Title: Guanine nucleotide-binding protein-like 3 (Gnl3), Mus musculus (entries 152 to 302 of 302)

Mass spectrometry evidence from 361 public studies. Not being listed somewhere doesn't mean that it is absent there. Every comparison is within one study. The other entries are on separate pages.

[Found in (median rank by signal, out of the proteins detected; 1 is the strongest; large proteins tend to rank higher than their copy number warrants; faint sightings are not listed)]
- MIN6 cells	no. 3700 of 8300 (1 study)
- induced regulatory T cells	no. 2500 of 3800 (1 study)
- Paneth cells (Mus musculus with Salmonella enterica)	no. 2700 of 4600 (1 study)
- pancreatic cancer cells	no. 3400 of 7100 (1 study)
- cultured microglia	no. 3400 of 7000 (1 study)
- liver	no. 3400 of 6400 (19 studies, middle half 2800 to 3700)
- pericytes	no. 3000 of 5000 (1 study)
- podocytes	no. 3100 of 5500 (2 studies, 2400 to 3800)
- colon (Mus musculus with Citrobacter rodentium)	no. 2900 of 4700 (1 study)
- Hoxb8-derived macrophages	no. 3100 of 5100 (2 studies, 2600 to 3600)
- femur	no. 3400 of 6200 (1 study)
- neural retina	no. 3200 of 5300 (1 study)
- splenic red pulp macrophages	no. 3500 of 6400 (1 study)
- kidney	no. 3600 of 6700 (6 studies, 2600 to 5200)
- pancreatic epithelial cells	no. 3300 of 5400 (1 study)
- lung tumor	no. 3200 of 5000 (2 studies, 2500 to 3900)
- forebrain	no. 4000 of 7600 (1 study)
- large intestine	no. 3900 of 7300 (1 study)
- gastric epithelial cells	no. 3000 of 4400 (1 study)
- heart left ventricle	no. 3400 of 5100 (1 study)
- forearm bone	no. 3800 of 6400 (1 study)
- ileum	no. 3800 of 6100 (1 study)
- heart	no. 3700 of 5700 (4 studies, 2100 to 4700)
- striatum	no. 4600 of 8800 (1 study)
- pelvis	no. 3900 of 6100 (1 study)
- brain	no. 4600 of 8500 (4 studies, 4000 to 5600)
- glomerulus	no. 4100 of 6300 (3 studies, 4000 to 4100)
- cardiac outflow tract	no. 4100 of 6200 (1 study)
- retina	no. 4100 of 6100 (2 studies, 3000 to 5100)
- gonadal adipose tissue	no. 4200 of 6400 (1 study)
- distal colon	no. 4100 of 6000 (1 study)
- kidney glomerulus	no. 5000 of 8800 (1 study)
- astrocytes	no. 4200 of 6200 (1 study)
- stomach	no. 4800 of 7700 (2 studies, 4200 to 5300)
- hippocampus	no. 4500 of 6700 (1 study)
- lung	no. 4900 of 7700 (6 studies, 2500 to 5700)
- glomeruli	no. 5500 of 9700 (1 study)
- primary neurons	no. 5700 of 9200 (1 study)
- brown adipose tissue	no. 5300 of 7900 (1 study)
- thoracic aorta	no. 5500 of 7900 (1 study)
- dorsal root ganglion	no. 5900 of 8800 (2 studies, 5400 to 6300)
- cerebral cortex	no. 5900 of 8600 (1 study)

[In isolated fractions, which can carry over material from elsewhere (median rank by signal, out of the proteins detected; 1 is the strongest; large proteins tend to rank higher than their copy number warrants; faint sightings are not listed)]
- pluripotent stem cells, chromatin	no. 170 of 5600 (1 study)
- embryonic stem cells, chromatin	no. 170 of 3400 (6 studies, 150 to 380)
- embryonic stem cells, mitotic chromosomes	no. 180 of 3100 (1 study)
- early differentiated embryonic stem cells, chromatin	no. 220 of 4200 (1 study)
- epiblast stem cells, chromatin	no. 240 of 4000 (1 study)
- testis, 80S ribosomes	no. 160 of 1300 (1 study)
- neocortex, 80S ribosomes	no. 230 of 2200 (1 study)
- neocortex, polysomes	no. 240 of 2000 (1 study)
- embryonic stem cells, nucleus	no. 380 of 4200 (3 studies, 200 to 750)
- embryonic stem cells, acid-extracted histones	no. 280 of 1200 (1 study)
- embryonic stem cells, cytosol	no. 520 of 3300 (1 study)
- C2C12 cells, nucleus	no. 740 of 5800 (1 study)
- leptotene/zygotene spermatocytes, chromatin	no. 420 of 1700 (1 study)
- stem cells, chromatin	no. 700 of 4600 (1 study)
- iKras PDAC cells, RNA-bound proteins (OOPS interface)	no. 560 of 2200 (1 study)
- liver, nucleus	no. 650 of 2800 (1 study)
- embryonic stem cells, nuclear extract	no. 770 of 3800 (1 study)
- mesothelial cells, membranes	no. 870 of 3700 (1 study)

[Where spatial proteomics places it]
- nucleus	liver, RAW264.7 cells
- nucleus, non-chromatin	E14TG2a cells

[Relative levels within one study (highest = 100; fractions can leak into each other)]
- blastocyst 100, morula 73, 8-cell embryo 47, late 2-cell embryo 13, down to 4-cell embryo 10
- BV-2 cells 100, microglia 44, cultured microglia 18
- liver 100, kidney 64, brain 41
- heart 100, skeletal muscle 88, small intestine 79, spleen 74, down to brain 15
- paw skin 100, dorsal root ganglion 20, sciatic nerve 20

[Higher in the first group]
- 8-cell embryo vs 4-cell embryo [mouse oocytes and preimplantation embryos]: 4x (n=3)
- LPS + IL-4 stimulation vs naive [primary B cells from mouse lymph nodes, activated in culture]: 4.4x (n=3)
- activated vs naive [primary B cells from mouse lymph nodes]: 5x (n=3)
- LPS and IL-4 (24 h) vs naive [CD19+ B cells sorted from lymph nodes of adult C57BL/6 mice]: 3.2x (n=3)
- anti-CD40 (40 h) vs naive [B cells purified from lymph nodes of adult C57BL/6 mice]: 1.9x (n=3)
- anti-CD40 + IL-4 (40 h) vs naive [B cells purified from lymph nodes of adult C57BL/6 mice]: 2.5x (n=3)
- anti-IgM (40 h) vs naive [B cells purified from lymph nodes of adult C57BL/6 mice]: 2.5x (n=3)
- anti-IgM + anti-CD40 (40 h) vs naive [B cells purified from lymph nodes of adult C57BL/6 mice]: 3.2x (n=3); this study has 2 more such comparisons
- blastocyst vs full-grown oocyte [blastocysts from C57BL/6J female x PWK/PhJ male mice, cultured in vitro from 8-cell embryos vs full-grown oocytes of C57BL/6J female mice]: quantified only in Blastocyst (n=2)
- chronic inflammation vs control, in CD11b-low precursors [Ly6C-high CD11b-low monocytes (homeostatic osteoclast precursors) sorted from bone marrow of mice]: 1.7x (n=4)
- leukemia with heterozygous mutant IL7R vs control pro/pre-B cells [sorted CD45-intermediate B220-intermediate IgM-negative pro- and pre-B cell precursors from bone marrow of mice]: 2.1x (n=3)
- leukemia with homozygous mutant IL7R vs control pro/pre-B cells [sorted CD45-intermediate B220-intermediate IgM-negative pro- and pre-B cell precursors from bone marrow of mice]: 3x (n=3)
- CD3/CD28 activation for 48 h vs non-stimulated, empty vector [primary CD4+ T cells from mice transduced with an empty vector]: 1.6x (n=4)
- CD3/CD28 stimulation for 48 h vs not stimulated, Foxk1 knockout [CD8+ T cells from wild-type mice]: 1.7x (n=4)
- Citrobacter rodentium infection (14 days) vs uninfected, in Dhps floxed mice [isolated colonic epithelial cells of mice]: 6.9x (n=4)
- wild-type C. rodentium-attached cells (6 dpi) vs uninfected [EpCAM+ colonic epithelial cells sorted from distal colon of C57BL/6 mice]: 1.9x (n=3)
- CRM12 C. rodentium-attached cells (6 dpi) vs uninfected [EpCAM+ colonic epithelial cells sorted from distal colon of C57BL/6 mice]: 2x (n=3)
- day 3 vs day 0 of reprogramming, wild-type [mouse embryonic fibroblasts and early iPSC colonies during reprogramming with Yamanaka factors]: 1.9x (n=3)
- day 3 vs day 0 of reprogramming, CYLD-deficient [mouse embryonic fibroblasts and early iPSC colonies during reprogramming with Yamanaka factors]: 1.8x (n=3)
- heterozygous Chchd10 mutant knock-in vs wild type [heart tissue of mice]: 1.5x (n=4)
- Kras G12D induction (doxycycline 24 h) vs uninduced [RNA-crosslinked protein interface fraction (OOPS) of mouse iKras pancreatic ductal adenocarcinoma cells]: 1.5x (n=6)
- wild-type Citrobacter rodentium infection vs uninfected [intestinal epithelial cells isolated from the colon of mice]: 2.7x (n=2)
- ischemia-reperfusion injury vs sham, both on control diet [kidney of male mice]: 1.9x (n=3)
- liver-specific Lonp1 knockout vs wild type [liver of mice]: 2.2x (n=3)
- hepatocyte-specific Atg7 knockout vs control [cytoplasmic fraction of livers from 3-month-old C57BL/6 mice]: 4.4x
- low arginine vs normal arginine medium, both with DMSO [mouse MBEC4 brain microvascular endothelial cells]: 1.6x (n=3)
- low arginine vs normal arginine medium, both with GCN2iB [mouse MBEC4 brain microvascular endothelial cells]: 1.6x (n=3)
- 24 h activation with anti-CD3/CD28 vs resting, young mice [naive CD4+ T cells purified from spleens of mice]: 8.3x (n=3)
- cycloheximide vs control [mouse NIH/3T3 fibroblasts]: 1.6x (n=4)
- RANKL vs no RANKL, both with M-CSF and arginine [preosteoclasts derived from mouse bone marrow cells cultured with M-CSF]: 1.9x (n=4)
- 24 h 2D culture of primary hepatocytes vs whole liver [primary hepatocytes isolated from liver of adult male C57BL/6NTac mice and 2D-cultured vs liver of adult male C57BL/6NTac mice]: quantified only in Cultured 24 h (n=8)
- round spermatids vs late diplotene spermatocytes [sorted male germ cells from mouse testis]: 1.5x (n=3)

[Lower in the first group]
- Myc knockout vs control [splenic follicular B cells from mice, sorted and activated in culture with anti-IgM and IL-4 for 24 h]: 2.6x (n=3)
- quizartinib (24 h) vs untreated [mouse Ba/F3 cells expressing FLT3-ITD with the insertion in the tyrosine kinase domain]: 1.6x (n=4)
- C. rodentium-attached vs non-attached cells, wild-type infection at 6 dpi [EpCAM+ colonic epithelial cells sorted from distal colon of C57BL/6 mice]: 2.1x (n=3)
- C. rodentium-attached vs non-attached cells, CRM12 infection at 6 dpi [EpCAM+ colonic epithelial cells sorted from distal colon of C57BL/6 mice]: 1.6x (n=3)
- 2i + LIF medium vs serum + LIF medium [chromatin purified by SPACE from 46C mouse embryonic stem cells]: 1.9x (n=2)
- Lsd1 knockout vs wild type [mouse CCE embryonic stem cells]: 1.4x (n=4)
- 120 h vs 0 h [mouse embryonic stem cell-derived gastruloids]: 1.6x (n=3)
- day 4 neutrophils vs day 0 progenitors, control cells [neutrophils differentiated from mouse Hoxb8 cells for 4 days vs mouse Hoxb8 cell-derived progenitors, before differentiation]: 7.5x (n=3)
- differentiated enterocyte-like state (Wnt inhibition with IWP-2) vs crypt-like state (Wnt stimulation with CHIR99021) [mini-gut organoids grown from mouse Lgr5+ intestinal stem cells in Matrigel]: 4x (n=3)
- differentiated (Wnt inhibition, IWP-2) vs crypt-like (Wnt stimulation, CHIR99021) [mini-gut organoids grown in Matrigel from mouse Lgr5+ intestinal stem cells]: 4x (n=3)
- Neisseria OMVs (50 µg/mL, 24 h) vs PBS [mouse macrophages in culture]: 1.9x (n=3)
- poly(I:C) (10 µg/ml, 24 h) vs untrained [macrophages differentiated in culture from mouse Hoxb8 progenitors with M-CSF]: 1.8x (n=4)
- IgE and IL-4 vs untreated [cultured primary mouse mast cells]: 1.8x (n=4)
- IL-4 and IL-33 vs untreated [cultured primary mouse mast cells]: 1.6x (n=4)
- IgE, IL-4 and IL-33 vs untreated [cultured primary mouse mast cells]: 1.9x (n=4)
- tirapazamine-resistant subline (kept in 5 µM tirapazamine) vs parental line [mouse MH22a hepatoma cells]: 1.4x (n=3)
- E15.5 vs E14 [neocortex lysate of CD-1 mice]: 1.7x (n=3)
- early diplotene vs late pachytene spermatocytes [sorted male germ cells from mouse testis]: 1.9x (n=3)
- 4 weeks vs 1 week of age [spleen of C57BL/6J mice]: 1.6x (n=10)

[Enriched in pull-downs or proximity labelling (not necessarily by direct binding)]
- MECP2 BioID pull-down vs luciferase BioID control [BioID streptavidin pull-downs from cultured mouse cortical neurons]: 2.5x (n=3)
- FUS pull-down vs control pull-down [affinity pull-downs from cultured mouse cells]: 6.4x (n=4)
- BirA*-Roquin-1 pull-down vs BirA* alone [streptavidin pull-downs of BirA*-fusion proximity labeling in mouse embryonic fibroblasts (MEFs)]: 7.1x (n=4)
- EdU pulse-chase (2 h) vs DMSO control with 2 h chase [streptavidin pull-downs of EdU-labelled DNA-bound proteins from murine polyomavirus-infected C57 mouse embryonic fibroblasts]: 4.2x (n=5)
- EU-labelled vs no-EU control, 0 h of NANOG degradation [EU-RNA click-chemistry pull-downs from mouse embryonic stem cells]: 29x (n=3)
- EU-labelled vs no-EU control, 2 h of NANOG degradation [EU-RNA click-chemistry pull-downs from mouse embryonic stem cells]: 19x (n=3)
- EU-labelled vs no-EU control, 6 h of NANOG degradation [EU-RNA click-chemistry pull-downs from mouse embryonic stem cells]: 21x (n=3)
- KLF5 antibody pull-down vs IgG control [anti-KLF5 and control IgG immunoprecipitations from mouse E14 embryonic stem cells]: quantified only in ESC KLF5 (n=3)
- HA ribosome pull-down vs control without HA, after transverse aortic constriction [TRAP eluates from hearts of RiboTag mice]: quantified only in TAC HA (n=4)
- HA-FLAG-CCNF pull-down vs HA-FLAG-TBC1D7 pull-down [anti-HA pull-downs from mouse N2a cells stably expressing HA-FLAG-tagged proteins]: 2.1x (n=3)
- POLE3-TurboID pull-down vs control [streptavidin pull-downs of biotinylated proteins from S-phase synchronized mouse NIH3T3 cells]: 2.7x (n=2)
- KLF5 antibody pull-down vs IgG control [anti-KLF5 and control IgG immunoprecipitations from mouse trophoblast stem cells]: quantified only in TSC KLF5 (n=3)

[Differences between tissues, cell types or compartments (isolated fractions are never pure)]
- CD11b-high vs CD11b-low precursors, both from control mice [Mus musculus bone marrow monocytes]: 3.1x lower (n=4)
- brain capillary fraction vs whole brain lysate [Mus musculus]: 3.1x higher (n=4)
- villi vs crypts, both pair-fed [Mus musculus]: 2.2x lower (n=7)
- kidney vs brain [Mus musculus]: 1.5x higher (n=2)
- liver vs brain [Mus musculus]: 2x higher (n=2)
- liver vs brain [Mus musculus]: 2.4x higher (n=2)
- pDC vs cDC1 [Mus musculus]: 1.6x lower (n=4)
- preCFU-E vs preMegE, both wild type [Mus musculus]: 1.6x higher (n=3)
- TIS vs parental cell lysate [Mus musculus T-cell blasts]: 4.4x lower (n=3)
- exosomes vs parental cell lysate [Mus musculus T-cell blasts]: 2.1x lower (n=3)

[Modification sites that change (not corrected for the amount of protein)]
- S101 phosphorylation (UID32692): 0.1 Gy X-rays vs unirradiated, 0.5 h after irradiation [mouse IB10 embryonic stem cells]: 1.7x lower (n=6)
- S109 phosphorylation (Q8CI11): EPO vs untreated, wild-type JAK2 [mouse Ba/F3 pro-B cells expressing JAK2]: quantified only in WT EPO (n=4)
- S109 phosphorylation (Q8CI11): ruxolitinib and EPO vs EPO alone, wild-type JAK2 [mouse Ba/F3 pro-B cells expressing JAK2]: quantified only in WT EPO (n=4)
- S109 phosphorylation (Q8CI11): Ybx1 shRNA knockdown vs non-targeting shRNA [mouse Ba/F3 pro-B cells expressing JAK2 V617F]: 1.8x lower (n=4)
- S375 phosphorylation (Q8CI11): 72 h of epiblast-like cell induction vs untreated [mouse embryonic stem cells (E14TG2a) differentiated towards epiblast-like cells]: quantified only in 72 h (n=4)
- S468 phosphorylation (Q8CI11): Ybx1 shRNA knockdown vs non-targeting shRNA [mouse Ba/F3 pro-B cells expressing JAK2 V617F]: 1.7x lower (n=4)
- S505 phosphorylation (Q8CI11): JAK2 V617F vs wild-type JAK2, both untreated [mouse Ba/F3 pro-B cells expressing JAK2]: 1.7x lower (n=4)
- S505 phosphorylation (Q8CI11): pilocarpine-induced status epilepticus vs mock treatment, both 24 h after, diazepam given to both [hippocampus of adult male C57BL/6N mice]: 1.3x higher (n=4)
- S509 phosphorylation (Q8CI11): 32 °C vs 37 °C, both in 350 mOsm/l medium [quiescent primary lung fibroblasts from mice, grown to confluence in culture]: 1.4x lower (n=2)
- S95 phosphorylation (Q8CI11): HBSS starvation (1 h) vs fed DMEM, in ULK1-re-expressing cells [ULK1/ULK2 double knockout mouse embryonic fibroblasts]: 1.6x higher (n=5)
- S95 phosphorylation (Q8CI11): Fgfr2 lacking exon 18 vs full-length Fgfr2 [mouse NMuMG mammary epithelial cells stably expressing the indicated construct]: 1.5x higher (n=4)